**Triticum aestivum Q9ST57 Serpin-Z2A**

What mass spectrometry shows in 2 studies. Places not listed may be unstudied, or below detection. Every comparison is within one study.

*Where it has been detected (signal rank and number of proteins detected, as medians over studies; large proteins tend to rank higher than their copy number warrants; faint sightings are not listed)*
sourdough (microbial community with Triticum aestivum); rank 92 of 2500 (1 study)
sourdough bread (microbial community with Triticum aestivum); rank 100 of 1800 (1 study)
wheat flour; rank 110 of 1900 (1 study)
aleurone; rank 79 of 810 (1 study)
sub-aleurone; rank 130 of 710 (1 study)
yeast bread (Triticum aestivum with Saccharomyces cerevisiae); rank 180 of 1400 (1 study)
starchy endosperm; rank 580 of 830 (1 study)